== 110675493 – 60S ribosomal protein L28 in Aedes aegypti ==

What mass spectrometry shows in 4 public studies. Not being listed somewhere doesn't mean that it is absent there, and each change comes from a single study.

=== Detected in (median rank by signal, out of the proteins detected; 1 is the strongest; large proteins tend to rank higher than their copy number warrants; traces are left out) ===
- midgut; rank 140 of 2900 (1 study)
- larva; rank 140 of 860 (1 study)
- adult female; rank 130 of 450 (1 study)
- Aag-2 cells; rank 250 of 1400 (1 study)
- Aag-2 cells (Aedes aegypti with Chikungunya virus); rank 240 of 1300 (1 study)
- embryo (Aedes aegypti with Wolbachia pipientis); rank 310 of 1000 (1 study)
- testis (Aedes aegypti with Wolbachia pipientis); rank 600 of 2400 (1 study)